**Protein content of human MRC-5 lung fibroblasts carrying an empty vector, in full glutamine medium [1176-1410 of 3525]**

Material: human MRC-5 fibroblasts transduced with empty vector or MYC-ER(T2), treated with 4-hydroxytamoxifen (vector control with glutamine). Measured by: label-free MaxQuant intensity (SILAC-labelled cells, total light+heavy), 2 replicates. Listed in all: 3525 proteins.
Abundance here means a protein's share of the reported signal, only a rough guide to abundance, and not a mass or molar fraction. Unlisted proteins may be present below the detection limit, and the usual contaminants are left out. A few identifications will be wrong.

  TTC1 – Tetratricopeptide repeat protein 1 | 70 ppm
  OPA1 – Dynamin-like GTPase OPA1, mitochondrial | 70 ppm
  PCMT1 – Protein-L-isoaspartate(D-aspartate) O-methyltransferase | 70 ppm
  HSBP1 – Heat shock factor-binding protein 1 | 69 ppm
  DDX18 – ATP-dependent RNA helicase DDX18 | 69 ppm
  GBP1 – Guanylate-binding protein 1 | 69 ppm
  POLR2A – DNA-directed RNA polymerase II subunit RPB1 | 69 ppm
  AP3S1 – AP-3 complex subunit sigma-1 | 69 ppm
  SCFD1 – Sec1 family domain-containing protein 1 | 69 ppm
  PFKL – ATP-dependent 6-phosphofructokinase, liver type | 69 ppm
  SGTA – Small glutamine-rich tetratricopeptide repeat-containing protein alpha | 69 ppm
  NUP62 – Nuclear pore glycoprotein p62 | 68 ppm
  TOP2B – DNA topoisomerase 2-beta | 68 ppm
  MYBBP1A – Myb-binding protein 1A | 68 ppm
  HBS1L – HBS1-like protein | 68 ppm
  POGLUT3 – Protein O-glucosyltransferase 3 | 68 ppm
  AK6 – Adenylate kinase isoenzyme 6 | 68 ppm
  CDC73 – Parafibromin | 67 ppm
  ARPIN – Arpin | 67 ppm, detected in 1 of 2
  EIF2B1 – Translation initiation factor eIF2B subunit alpha | 67 ppm
  PDCL3 – Phosducin-like protein 3 | 67 ppm
  CHD4 – Chromodomain-helicase-DNA-binding protein 4 | 67 ppm
  WDR82 – WD repeat-containing protein 82 | 67 ppm
  MTCH2 – Mitochondrial carrier homolog 2 | 66 ppm
  RABGAP1 – Rab GTPase-activating protein 1 | 66 ppm
  LRP1 – Prolow-density lipoprotein receptor-related protein 1 | 66 ppm
  AMPD2 – AMP deaminase 2 | 66 ppm
  KRR1 – KRR1 small subunit processome component homolog | 66 ppm
  PAFAH1B2 – Platelet-activating factor acetylhydrolase IB subunit alpha2 | 66 ppm
  NDUFB3 – NADH dehydrogenase [ubiquinone] 1 beta subcomplex subunit 3 | 66 ppm
  TPX2 – Targeting protein for Xklp2 | 66 ppm
  NCBP1 – Nuclear cap-binding protein subunit 1 | 66 ppm
  SMARCE1 – SWI/SNF-related matrix-associated actin-dependent regulator of chromatin subfamily E member 1 | 66 ppm
  CD109 – CD109 antigen | 66 ppm
  NUP50 – Nuclear pore complex protein Nup50 | 66 ppm
  CCDC6 – Coiled-coil domain-containing protein 6 | 65 ppm
  CYB5A – Cytochrome b5 | 65 ppm
  ATP1B1 – Sodium/potassium-transporting ATPase subunit beta-1 | 65 ppm
  GRB2 – Growth factor receptor-bound protein 2 | 65 ppm
  STAT3 – Signal transducer and activator of transcription 3 | 65 ppm
  SHOC2 – Leucine-rich repeat protein SHOC-2 | 65 ppm
  CNP – 2',3'-cyclic-nucleotide 3'-phosphodiesterase | 65 ppm
  LAMB1 – Laminin subunit beta-1 | 64 ppm
  PTMS – Parathymosin | 64 ppm
  RNH1 – Ribonuclease inhibitor | 64 ppm
  H1-10 – Histone H1.10 | 64 ppm
  ECHS1 – Enoyl-CoA hydratase, mitochondrial | 64 ppm
  ITGAV – Integrin alpha-V | 63 ppm
  CNOT1 – CCR4-NOT transcription complex subunit 1 | 63 ppm
  UTP15 – U3 small nucleolar RNA-associated protein 15 homolog | 63 ppm
  ANXA4 – Annexin A4 | 63 ppm
  EPHX1 – Epoxide hydrolase 1 | 63 ppm
  GLS – Glutaminase kidney isoform, mitochondrial | 63 ppm
  AIMP1 – Aminoacyl tRNA synthase complex-interacting multifunctional protein 1 | 63 ppm
  FRMD6 – FERM domain-containing protein 6 | 63 ppm
  CLINT1 – Clathrin interactor 1 | 63 ppm
  SMARCA4 – SWI/SNF-related matrix-associated actin-dependent regulator of chromatin subfamily A member 4 | 63 ppm
  PDHB – Pyruvate dehydrogenase E1 component subunit beta, mitochondrial | 63 ppm
  GK3/GK – Glycerol kinase 3 | 63 ppm
  SPECC1L – Cytospin-A | 63 ppm
  NCAPG – Condensin complex subunit 3 | 63 ppm
  SKIC8 – Superkiller complex protein 8 | 63 ppm
  PPP3CA – Protein phosphatase 3 catalytic subunit alpha | 63 ppm, detected in 1 of 2
  CDK2 – Cyclin-dependent kinase 2 | 62 ppm
  EIF2B2 – Translation initiation factor eIF2B subunit beta | 62 ppm
  GORASP2 – Golgi reassembly-stacking protein 2 | 62 ppm
  NDUFB10 – NADH dehydrogenase [ubiquinone] 1 beta subcomplex subunit 10 | 62 ppm
  GIGYF2 – GRB10-interacting GYF protein 2 | 62 ppm
  DDX23 – Probable ATP-dependent RNA helicase DDX23 | 62 ppm
  PTPN23 – Tyrosine-protein phosphatase non-receptor type 23 | 62 ppm
  PLOD1 – Procollagen-lysine,2-oxoglutarate 5-dioxygenase 1 | 62 ppm
  UBE2D3/UBE2D2 – Ubiquitin-conjugating enzyme E2 D3 | 61 ppm
  HECTD1 – E3 ubiquitin-protein ligase HECTD1 | 61 ppm
  BAG2 – BAG family molecular chaperone regulator 2 | 61 ppm
  ATG3 – Ubiquitin-like-conjugating enzyme ATG3 | 61 ppm
  PUM3 – Pumilio homolog 3 | 61 ppm
  OSTF1 – Osteoclast-stimulating factor 1 | 61 ppm
  EIF1AX/EIF1AY – Eukaryotic translation initiation factor 1A, X-chromosomal | 61 ppm
  ADAR – Double-stranded RNA-specific adenosine deaminase | 61 ppm
  MCM5 – DNA replication licensing factor MCM5 | 61 ppm
  PDS5B – Sister chromatid cohesion protein PDS5 homolog B | 61 ppm
  SEC24C – Protein transport protein Sec24C | 61 ppm
  UQCRC1 – Cytochrome b-c1 complex subunit 1, mitochondrial | 60 ppm
  TIPRL – TIP41-like protein | 60 ppm
  PES1 – Pescadillo homolog | 60 ppm
  NEXN – Nexilin | 60 ppm
  DDX46 – Probable ATP-dependent RNA helicase DDX46 | 60 ppm
  GSTM2 – Glutathione S-transferase Mu 2 | 60 ppm
  EPN1 – Epsin-1 | 60 ppm
  DIAPH1 – Protein diaphanous homolog 1 | 60 ppm
  USP10 – Ubiquitin carboxyl-terminal hydrolase 10 | 59 ppm
  WDR3 – WD repeat-containing protein 3 | 59 ppm
  COMMD8 – COMM domain-containing protein 8 | 59 ppm
  AKAP12 – A-kinase anchor protein 12 | 59 ppm
  EML4 – Echinoderm microtubule-associated protein-like 4 | 59 ppm
  TMX1 – Thioredoxin-related transmembrane protein 1 | 59 ppm
  ATG7 – Ubiquitin-like modifier-activating enzyme ATG7 | 59 ppm
  DLST – Dihydrolipoyllysine-residue succinyltransferase component of 2-oxoglutarate dehydrogenase complex, mitochondrial | 59 ppm
  SUPT5H – Transcription elongation factor SPT5 | 58 ppm
  PLPBP – Pyridoxal phosphate homeostasis protein | 58 ppm
  CYP51A1 – Lanosterol 14-alpha demethylase | 58 ppm
  RAD50 – DNA repair protein RAD50 | 58 ppm
  RRP12 – RRP12-like protein | 58 ppm
  CISD2 – CDGSH iron-sulfur domain-containing protein 2 | 58 ppm
  NDUFA3 – NADH dehydrogenase [ubiquinone] 1 alpha subcomplex subunit 3 | 58 ppm
  STUB1 – E3 ubiquitin-protein ligase CHIP | 58 ppm
  AP2S1 – AP-2 complex subunit sigma | 58 ppm
  ACOT7 – Cytosolic acyl coenzyme A thioester hydrolase | 58 ppm
  DRG2 – Developmentally-regulated GTP-binding protein 2 | 58 ppm
  CRKL – Crk-like protein | 58 ppm
  CDC27 – Cell division cycle protein 27 homolog | 58 ppm
  CSNK2A2 – Casein kinase II subunit alpha' | 57 ppm
  THOP1 – Thimet oligopeptidase | 57 ppm
  NEDD4 – E3 ubiquitin-protein ligase NEDD4 | 57 ppm
  RASA1 – Ras GTPase-activating protein 1 | 57 ppm
  AP1B1 – AP-1 complex subunit beta-1 | 57 ppm
  PGRMC1 – Membrane-associated progesterone receptor component 1 | 57 ppm
  AACS – Acetoacetyl-CoA synthetase | 57 ppm
  BUB3 – Mitotic checkpoint protein BUB3 | 57 ppm
  IWS1 – Protein IWS1 homolog | 56 ppm
  APPL2 – DCC-interacting protein 13-beta | 56 ppm
  CPSF6 – Cleavage and polyadenylation specificity factor subunit 6 | 56 ppm
  MPHOSPH10 – U3 small nucleolar ribonucleoprotein protein MPP10 | 56 ppm
  IDH2 – Isocitrate dehydrogenase [NADP], mitochondrial | 56 ppm
  CCAR2 – Cell cycle and apoptosis regulator protein 2 | 56 ppm
  NIFK – MKI67 FHA domain-interacting nucleolar phosphoprotein | 56 ppm
  IFI16 – Gamma-interferon-inducible protein 16 | 56 ppm
  WDR5 – WD repeat-containing protein 5 | 56 ppm
  DIMT1 – Dimethyladenosine transferase | 56 ppm
  AK2 – Adenylate kinase 2, mitochondrial | 56 ppm
  SMNDC1 – Survival of motor neuron-related-splicing factor 30 | 56 ppm
  ACO2 – Aconitate hydratase, mitochondrial | 55 ppm
  CDC42 – Cell division control protein 42 homolog | 55 ppm
  CTNNB1 – Catenin beta-1 | 55 ppm
  ATP5PB – ATP synthase peripheral stalk subunit b, mitochondrial | 55 ppm
  ATXN2L – Ataxin-2-like protein | 55 ppm
  LUC7L2 – Putative RNA-binding protein Luc7-like 2 | 55 ppm
  CTNND1 – Catenin delta-1 | 55 ppm
  SMARCC2 – SWI/SNF complex subunit SMARCC2 | 55 ppm
  PSMG1 – Proteasome assembly chaperone 1 | 54 ppm
  TSG101 – Tumor susceptibility gene 101 protein | 54 ppm
  SNX5 – Sorting nexin-5 | 54 ppm
  ATP6V1D – V-type proton ATPase subunit D | 54 ppm
  CD9 – CD9 antigen | 54 ppm
  UCHL5 – Ubiquitin carboxyl-terminal hydrolase isozyme L5 | 54 ppm
  SQSTM1 – Sequestosome-1 | 54 ppm
  MGST1 – Microsomal glutathione S-transferase 1 | 54 ppm
  PRKRA – Interferon-inducible double-stranded RNA-dependent protein kinase activator A | 54 ppm
  EXOC4 – Exocyst complex component 4 | 54 ppm
  SART3 – Spliceosome associated factor 3, U4/U6 recycling protein | 54 ppm
  IQGAP3 – Ras GTPase-activating-like protein IQGAP3 | 54 ppm
  NUP133 – Nuclear pore complex protein Nup133 | 54 ppm
  NT5C2 – Cytosolic purine 5'-nucleotidase | 54 ppm
  HEATR1 – HEAT repeat-containing protein 1 | 53 ppm
  DEGS1 – Sphingolipid delta(4)-desaturase DES1 | 53 ppm
  SPCS2 – Signal peptidase complex subunit 2 | 53 ppm
  EPS15L1 – Epidermal growth factor receptor substrate 15-like 1 | 52 ppm
  PPIL1 – Peptidyl-prolyl cis-trans isomerase-like 1 | 52 ppm
  RPS4Y1 – Small ribosomal subunit protein eS4, Y isoform 1 | 52 ppm
  RBM12 – RNA-binding protein 12 | 52 ppm
  GPX1 – Glutathione peroxidase 1 | 52 ppm
  CARM1 – Histone-arginine methyltransferase CARM1 | 52 ppm
  HMGA1 – High mobility group protein HMG-I/HMG-Y | 52 ppm
  TSN – Translin | 52 ppm
  APOBEC3C – DNA dC->dU-editing enzyme APOBEC-3C | 52 ppm
  KIF4A – Chromosome-associated kinesin KIF4A | 52 ppm
  XPO5 – Exportin-5 | 52 ppm
  CDK11B/CDK11A – Cyclin-dependent kinase 11B | 52 ppm
  ATXN2 – Ataxin-2 | 52 ppm
  SMARCAD1 – SWI/SNF-related matrix-associated actin-dependent regulator of chromatin subfamily A containing DEAD/H box 1 | 51 ppm, detected in 1 of 2
  SPTLC1 – Serine palmitoyltransferase 1 | 51 ppm
  SEPHS1 – Selenide, water dikinase 1 | 51 ppm
  OAT – Ornithine aminotransferase, mitochondrial | 51 ppm
  GNAI2 – Guanine nucleotide-binding protein G(i) subunit alpha-2 | 51 ppm
  PXN – Paxillin | 51 ppm
  RPL22L1 – Ribosomal protein eL22-like | 51 ppm
  EXOC7 – Exocyst complex component 7 | 51 ppm
  DPY30 – Protein dpy-30 homolog | 51 ppm
  SEC23IP – SEC23-interacting protein | 51 ppm
  SPIN1 – Spindlin-1 | 50 ppm
  MTREX – Exosome RNA helicase MTR4 | 50 ppm
  PBDC1 – Protein PBDC1 | 50 ppm
  BCAR1 – Breast cancer anti-estrogen resistance protein 1 | 50 ppm
  COX6C – Cytochrome c oxidase subunit 6C | 50 ppm
  COPG2 – Coatomer subunit gamma-2 | 50 ppm
  NAPG – Gamma-soluble NSF attachment protein | 50 ppm
  BICD2 – Protein bicaudal D homolog 2 | 50 ppm
  CRTAP – Cartilage-associated protein | 50 ppm
  NPC2 – NPC intracellular cholesterol transporter 2 | 50 ppm
  CUL2 – Cullin-2 | 50 ppm
  IPO8 – Importin-8 | 50 ppm
  GYG1 – Glycogenin-1 | 50 ppm
  ACAT1 – Acetyl-CoA acetyltransferase, mitochondrial | 50 ppm
  STK39 – STE20/SPS1-related proline-alanine-rich protein kinase | 50 ppm
  NDUFA4 – Cytochrome c oxidase subunit NDUFA4 | 49 ppm
  DECR1 – 2,4-dienoyl-CoA reductase [(3E)-enoyl-CoA-producing], mitochondrial | 49 ppm
  ACAT2 – Acetyl-CoA acetyltransferase, cytosolic | 49 ppm
  PPIH – Peptidyl-prolyl cis-trans isomerase H | 49 ppm
  PPM1G – Protein phosphatase 1G | 49 ppm
  YAP1 – Transcriptional coactivator YAP1 | 49 ppm
  SPAG9 – C-Jun-amino-terminal kinase-interacting protein 4 | 49 ppm
  GLYR1 – Cytokine-like nuclear factor N-PAC | 49 ppm
  UFC1 – Ubiquitin-fold modifier-conjugating enzyme 1 | 49 ppm
  NCAPG2 – Condensin-2 complex subunit G2 | 49 ppm
  CELF1 – CUGBP Elav-like family member 1 | 49 ppm
  PTPN1 – Tyrosine-protein phosphatase non-receptor type 1 | 49 ppm
  WDR75 – WD repeat-containing protein 75 | 49 ppm
  AP3M1 – AP-3 complex subunit mu-1 | 48 ppm
  NAA25 – N-alpha-acetyltransferase 25, NatB auxiliary subunit | 48 ppm
  SLFN5 – Schlafen family member 5 | 48 ppm
  UFL1 – E3 UFM1-protein ligase 1 | 48 ppm
  GOLGB1 – Golgin subfamily B member 1 | 48 ppm
  PPP3R1/PPP3R2 – Calcineurin subunit B type 1 | 48 ppm
  VAC14 – Protein VAC14 homolog | 48 ppm
  ZC3HAV1 – Zinc finger CCCH-type antiviral protein 1 | 48 ppm
  SIN3A – Paired amphipathic helix protein Sin3a | 48 ppm
  ABCD3 – ATP-binding cassette sub-family D member 3 | 47 ppm
  ATP6V1H – V-type proton ATPase subunit H | 47 ppm
  BMS1 – Ribosome biogenesis protein BMS1 homolog | 47 ppm
  ARFGAP3 – ADP-ribosylation factor GTPase-activating protein 3 | 47 ppm
  RANBP3 – Ran-binding protein 3 | 47 ppm
  PRPF40A – Pre-mRNA-processing factor 40 homolog A | 47 ppm
  SNRPB2 – U2 small nuclear ribonucleoprotein B'' | 47 ppm
  WASHC4 – WASH complex subunit 4 | 47 ppm
  NUP37 – Nucleoporin Nup37 | 47 ppm
  CDC123 – Translation initiation factor eIF2 assembly protein | 47 ppm
  ARHGAP17 – Rho GTPase-activating protein 17 | 47 ppm
  AATF – Protein AATF | 47 ppm
  YKT6 – Synaptobrevin homolog YKT6 | 47 ppm
  HUWE1 – E3 ubiquitin-protein ligase HUWE1 | 47 ppm
  OPTN – Optineurin | 46 ppm
  CTSC – Dipeptidyl peptidase 1 | 46 ppm
  PSMB5 – Proteasome subunit beta type-5 | 46 ppm
  FKBP9 – Peptidyl-prolyl cis-trans isomerase FKBP9 | 46 ppm
  LAMC1 – Laminin subunit gamma-1 | 46 ppm